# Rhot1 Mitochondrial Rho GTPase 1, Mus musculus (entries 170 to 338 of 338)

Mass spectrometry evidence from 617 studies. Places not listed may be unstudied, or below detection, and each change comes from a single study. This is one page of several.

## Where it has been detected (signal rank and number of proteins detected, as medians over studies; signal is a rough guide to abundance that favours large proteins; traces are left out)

• blood progenitor cells	no. 3000 of 8300 (1 study)
• reticulocytes	no. 1700 of 2700 (1 study)
• immortalized bone marrow-derived macrophages	no. 2300 of 4900 (2 studies, 2200 to 2400)
• activated CD4+ T cells	no. 2200 of 4600 (2 studies, 2200 to 2300)
• NIH-3T3 cells	no. 2400 of 5300 (6 studies, 2100 to 3400)
• sperm	no. 2300 of 4600 (2 studies, 1700 to 2800)
• muscle	no. 2000 of 3500 (2 studies, 1700 to 2400)
• bone marrow pro/pre-B cells	no. 2200 of 4200 (1 study)
• somites	no. 3000 of 7500 (1 study)
• pancreatic epithelial cells	no. 2500 of 5400 (1 study)
• tibialis anterior muscle	no. 1900 of 3000 (1 study)
• Pfa1 embryonic fibroblasts	no. 1800 of 2800 (1 study)
• Pfa1 cells	no. 2200 of 4100 (1 study)
• BMA3.1A7 cells	no. 2600 of 5500 (1 study)
• round spermatids	no. 2700 of 6100 (2 studies, 2500 to 2900)
• gonadal adipose tissue	no. 2800 of 6400 (1 study)
• epididymal white adipose tissue	no. 2700 of 6200 (3 studies, 1900 to 3200)
• anterior presomitic mesoderm	no. 3000 of 7500 (1 study)
• sublingual gland	no. 2200 of 3900 (1 study)
• colon	no. 2400 of 4800 (7 studies, 1400 to 4400)
• colon epithelial cells	no. 2400 of 4700 (5 studies, 520 to 3200)
• pluripotent stem cells	no. 3000 of 7000 (1 study)
• testis	no. 2900 of 6600 (6 studies, 1300 to 6600)
• microglia	no. 2800 of 6300 (7 studies, 1300 to 4400)
• retinal progenitor cells	no. 2500 of 4700 (1 study)
• T cells	no. 3000 of 6800 (2 studies, 2900 to 3100)
• activated B cells	no. 3200 of 7800 (2 studies, 2800 to 3600)
• immortalized macrophages	no. 2600 of 4900 (1 study)
• cortical thymic epithelial cells	no. 2000 of 2900 (1 study)
• B16-F10 cells	no. 3100 of 7400 (1 study)
• osteoclasts	no. 2100 of 3400 (1 study)
• CGR8 cells	no. 2900 of 6000 (1 study)
• forebrain	no. 3200 of 7600 (1 study)
• Th2 cells	no. 3200 of 7200 (1 study)
• distal colon	no. 2900 of 6000 (1 study)
• forearm bone	no. 3000 of 6400 (1 study)
• proximal colon	no. 2900 of 5900 (1 study)
• CD8+ T cells	no. 3100 of 6700 (9 studies, middle half 2800 to 3300)
• paw skin	no. 3200 of 6900 (2 studies, 2700 to 3600)
• pelvis	no. 3000 of 6100 (1 study)
• sciatic nerve	no. 3100 of 6700 (4 studies, 1100 to 3500)
• peritoneal exudate cells	no. 2600 of 4700 (1 study)
• femur	no. 3000 of 6200 (1 study)
• Hoxb8 progenitor cells	no. 2600 of 4800 (1 study)
• posterior presomitic mesoderm	no. 3300 of 7400 (1 study)
• bone marrow-derived macrophages	no. 3000 of 6100 (9 studies, middle half 2300 to 3400)
• Ba/F3 cells	no. 2800 of 5300 (2 studies, 2400 to 3200)
• spleen	no. 3200 of 7000 (10 studies, middle half 2500 to 3400)
• small cell lung cancer cells	no. 2900 of 5700 (1 study)
• ileum	no. 3000 of 6100 (1 study)
• BV-2 cells	no. 3000 of 6200 (3 studies, 2800 to 3200)
• skeletal muscle	no. 2600 of 4600 (5 studies, 2300 to 3000)
• head	no. 2900 of 5800 (1 study)
• muscle-tendon junction	no. 2300 of 3400 (1 study)
• spinal cord stem cell cultures	no. 2700 of 4900 (1 study)
• naive CD4+ T cells	no. 2600 of 4500 (1 study)
• intestine	no. 3000 of 6000 (4 studies, 1500 to 4700)
• embryo head	no. 3400 of 7400 (1 study)
• neocortex	no. 2800 of 5100 (1 study)
• LM3 cells	no. 3000 of 5800 (1 study)
• subcutaneous white adipose tissue	no. 3100 of 6100 (3 studies, 1800 to 3400)
• calvarial osteoblasts	no. 2800 of 4800 (1 study)
• calvaria	no. 2700 of 4600 (1 study)
• Hoxb8-derived neutrophils	no. 2500 of 3900 (1 study)
• blood myeloid cells	no. 3100 of 6000 (1 study)
• pancreatic cancer organoids	no. 2900 of 5100 (1 study)
• cytotoxic T cells	no. 3400 of 6800 (3 studies, 2900 to 3800)
• pancreatic cancer cells	no. 3400 of 7100 (1 study)
• hematopoietic progenitor cells	no. 3400 of 6600 (1 study)
• MutuDC cells	no. 3300 of 6400 (1 study)
• back skin	no. 2500 of 3600 (1 study)
• natural killer cells	no. 2900 of 4600 (1 study)
• large intestine	no. 3600 of 7300 (1 study)
• lymph node T cells	no. 3500 of 7000 (1 study)
• CD4+ T cells	no. 3700 of 7200 (4 studies, 2100 to 4600)
• bone marrow	no. 3800 of 7600 (2 studies, 3500 to 4100)
• B cells	no. 3700 of 6800 (2 studies, 2500 to 4800)
• Paneth cells (Mus musculus with Salmonella enterica)	no. 3000 of 4600 (1 study)
• pericytes	no. 3200 of 5000 (1 study)
• lung adenocarcinoma cells	no. 3400 of 5500 (1 study)
• liver sinusoidal endothelial cells	no. 3900 of 6500 (1 study)

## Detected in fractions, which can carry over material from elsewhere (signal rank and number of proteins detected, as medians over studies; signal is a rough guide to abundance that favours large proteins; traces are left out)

• retina photoreceptor segments, photoreceptor segments	no. 210 of 3000 (1 study)
• retina, membranes	no. 250 of 2600 (2 studies, 240 to 260)
• hippocampus, autophagic vesicles	no. 220 of 1800 (1 study)
• kidney, extracted fraction	no. 280 of 2300 (1 study)
• prefrontal cortex, synaptic membranes	no. 360 of 3100 (1 study)
• kidney, integral membranes	no. 280 of 1700 (1 study)
• spleen, integral membranes	no. 350 of 2200 (1 study)
• heart, integral membranes	no. 240 of 1100 (1 study)
• urinary bladder, integral membranes	no. 340 of 1800 (1 study)
• brown adipocytes, mitochondria	no. 460 of 3200 (1 study)
• forebrain, integral membranes	no. 370 of 1900 (1 study)
• striatum, synaptosomes	no. 780 of 7800 (1 study)
• lung, integral membranes	no. 420 of 2200 (1 study)
• striatum, synaptic membranes	no. 470 of 2700 (2 studies, 400 to 540)
• brain, membranes	no. 620 of 3900 (3 studies, 530 to 830)
• hippocampus, synaptic membranes	no. 540 of 2900 (1 study)
• cerebellum, synaptic membranes	no. 560 of 3000 (1 study)
• hippocampus, P2 membrane fraction	no. 560 of 2900 (1 study)
• heart, mitochondria	no. 520 of 2500 (2 studies, 470 to 580)
• hippocampus, synaptosomes	no. 740 of 4900 (4 studies, 600 to 1100)
• brown adipose tissue, mitochondria	no. 690 of 4300 (1 study)
• brain, mitochondria	no. 520 of 2400 (3 studies, 300 to 880)
• intestine, integral membranes	no. 480 of 1900 (1 study)
• cerebral cortex, synaptosomes	no. 1000 of 6400 (2 studies, 780 to 1300)
• GT1-7 cells, mitochondria	no. 840 of 3400 (1 study)
• bone marrow, membranes	no. 1300 of 8500 (1 study)
• heart, membranes	no. 910 of 3800 (2 studies, 760 to 1100)
• synaptosomes	no. 840 of 3000 (1 study)
• brain and spinal cord, myelin	no. 1000 of 4400 (1 study)
• hepatic stellate cells, membranes	no. 1000 of 3900 (1 study)
• frontal cortex, synaptosomes	no. 930 of 3100 (1 study)
• GT1-7 cells, light organelle pellet	no. 980 of 3500 (1 study)
• brain, synaptoneurosomes	no. 1200 of 4300 (1 study)
• inferior colliculus, synaptosome-enriched P2 fraction	no. 1300 of 4700 (1 study)
• C2C12 cells, nucleus	no. 1500 of 5800 (1 study)
• cerebral cortex, synaptoneurosomes	no. 2000 of 8600 (1 study)
• small intestinal epithelial cells, membranes	no. 1800 of 6400 (1 study)
• liver, cytoplasm	no. 2000 of 6600 (1 study)

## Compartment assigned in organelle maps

• mitochondrion	primary neurons, E14TG2a cells, RAW264.7 cells

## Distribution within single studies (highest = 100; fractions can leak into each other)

• kidney 100, lung 36, thymus 18, spleen 12
• brain 100, kidney 48, skeletal muscle 47, stomach 46, down to bone marrow 22
• dorsal spinal cord 100, dorsal root ganglion 71, sciatic nerve 35, paw skin 32
• fractions of 4T1 cells: 2800 g pellet 100, blebbisomes 56, motile vesicles 54, large extracellular vesicles 31, down to small extracellular vesicles 5

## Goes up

• 4 weeks vs 1 week of age [brain of C57BL/6J mice]: 1.6× (n=9)
• CD3/CD28 activation for 48 h vs non-stimulated, empty vector [primary CD4+ T cells from mice transduced with an empty vector]: 1.6× (n=4)
• Cstb knockout vs wild type [cerebellar synaptosomes of postnatal day 14 mice]: 1.5× (n=5)
• ZNG1 mutant vs wild type, both with Beng50 [cultured mouse cells with mutant ZNG1 vs cultured mouse cells with wild-type ZNG1]: 1.7× (n=4)
• CYLD-deficient vs wild-type, day 4 of reprogramming [mouse embryonic fibroblasts and early iPSC colonies during reprogramming with Yamanaka factors]: 1.6× (n=3)
• 4 weeks vs 1 week of age [kidney of C57BL/6J mice]: 1.9× (n=10)
• Apc/Smad4 intestinal cancer cachexia vs wild-type littermates, males [liver of C57BL/6N-background mice]: 1.8× (n=2)
• SEKI melanoma xenograft cachexia vs tumour-free controls, males [liver of BALB/c nude mice]: 1.4× (n=2)
• NPLC0393 vs no NPLC0393, both with CCl4 [liver of male C57BL/6 mice]: 1.3× (n=3)
• liver-specific Lonp1 knockout vs wild type [liver of mice]: 1.7× (n=3)
• E15.5 vs E14 [neocortex lysate of CD-1 mice]: 1.9× (n=3)
• postnatal day 15 vs day 10 [oocytes isolated from mouse ovaries]: 5.1× (n=6)
• 24 h 2D culture of primary hepatocytes vs whole liver [primary hepatocytes isolated from liver of adult male C57BL/6NTac mice and 2D-cultured vs liver of adult male C57BL/6NTac mice]: 4.1× (n=8)
• cold (5 °C) vs thermoneutral (30 °C), 3 weeks [subcutaneous white adipose tissue of male C57BL/6J mice]: 1.8× (n=5)
• human aromatase overexpression (AROM+) vs wild type [testis of 11-month-old male mice]: 1.6× (n=3)

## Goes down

• Lactobacillus reuteri lysate vs untreated, day 8 of differentiation [3T3-L1 adipocytes differentiated in culture]: 1.9× (n=4)
• blastocyst vs full-grown oocyte [blastocysts from C57BL/6J female x PWK/PhJ male mice, cultured in vitro from 8-cell embryos vs full-grown oocytes of C57BL/6J female mice]: 1.8× (n=2)
• Citrobacter rodentium infection (14 days) vs uninfected, in Dhps floxed mice [isolated colonic epithelial cells of mice]: 2.5× (n=4)
• Usp30 knockout vs wild type, IL-2 maintained [in vitro activated cytotoxic T lymphocytes from mouse, maintained in IL-2]: 3.3× (n=4)
• Usp30 knockout vs wild type, both restimulated with anti-CD3 for 4.5 h [in vitro activated cytotoxic T lymphocytes from mouse, maintained in IL-2]: 3.1× (n=4)
• Usp30 knockout vs wild type, both restimulated with anti-CD3 for 4.5 h plus cycloheximide [in vitro activated cytotoxic T lymphocytes from mouse, maintained in IL-2]: 4.9× (n=4)
• Bud23 knockout (Mck-Cre) vs Cre-negative littermate control [hearts of 26-day-old Bud23 fl/fl mice]: 1.5× (n=3)
• Pam3CSK4 (100 ng/mL, 6 h) vs untreated [immortalized bone-marrow-derived macrophages from mice]: quantified only in Untreated (n=3)
• unilateral ureteral obstruction vs sham operation [kidney of adult mice]: 7.2× (n=5)
• CCl4 vs olive oil control [liver of male C57BL/6 mice]: 1.3× (n=3)
• hepatocyte-specific Atg7 knockout vs control [cytoplasmic fraction of livers from 3-month-old C57BL/6 mice]: 2.6×
• 4F mini-oocytes (day 21) vs in vivo fully grown oocytes [oocyte-like cells (mini-oocytes) induced in culture from mouse embryonic stem cells vs fully grown oocytes collected from ovaries of mice]: 3.2× (n=3)
• 8F mini-oocytes (day 21) vs in vivo fully grown oocytes [oocyte-like cells (mini-oocytes) induced in culture from mouse embryonic stem cells vs fully grown oocytes collected from ovaries of mice]: 3.1× (n=3)
• rd10 retinal degeneration vs wild type, both dark-reared [retina of dark-reared C57BL/6J mice at about postnatal day 37]: 1.5× (n=4)
• rd10 retinal degeneration vs wild type [retinas of young adult C57BL/6J mice raised in the dark until P28 then in cyclic light]: 2.3× (n=6)
• smooth muscle-specific LRP1 knockout vs wild type [superior mesenteric artery of 14-week-old mice]: 1.8× (n=4)

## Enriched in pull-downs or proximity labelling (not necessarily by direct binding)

• Tfam-FLAG vs wild-type anti-FLAG pull-down, high-salt buffer [anti-FLAG pull-downs from crude mitochondria of colon of 13-week-old mice]: quantified only in FLAG high salt (n=4)
• Biotin-pd7SK pull-down vs scrambled Biotin-scr control [streptavidin pull-downs with biotinylated RNA oligonucleotides from lysate of mouse NSC-34 cells]: quantified only in 7SK pull-down (n=3)
• APEX2 labeling vs APEX2-negative control [streptavidin pull-downs from ventral midbrain of adult mice with APEX2 expressed in dopaminergic neurons]: 5.5× (n=4)

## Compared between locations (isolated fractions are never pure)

• MoVes vs small EVs [extracellular vesicles from mouse 4T1 breast cancer cells]: 10× higher (n=3)
• heart vs brown adipose tissue [Mus musculus mitochondria]: 1.5× lower (n=5)
• kidney vs liver, ZT4 [Mus musculus nuclear extract]: 1.7× lower (n=3)
• left atrium vs left ventricle [heart tissue of mice]: 1.7× higher (n=3)
• liver vs brain [Mus musculus]: 1.4× lower (n=2)
• lung vs kidney [Mus musculus]: 3× lower (n=3)
• lung vs liver, ZT7 [Mus musculus nuclear extract]: 1.5× higher (n=3)
• mesangial cells vs endothelial cells [Mus musculus]: 1.9× higher (n=5)
• outer nuclear layer vs photoreceptor segments, in control mice [Mus musculus]: 11× lower (n=6)
• exosomes vs parental cell lysate [Mus musculus T-cell blasts]: 7.2× higher (n=3)

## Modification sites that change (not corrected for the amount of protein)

• Y478 phosphotyrosine (Q8BG51): Fgfr2 lacking exon 18 vs full-length Fgfr2 [mouse NMuMG mammary epithelial cells stably expressing the indicated construct]: quantified only in Fgfr2-FL (n=3)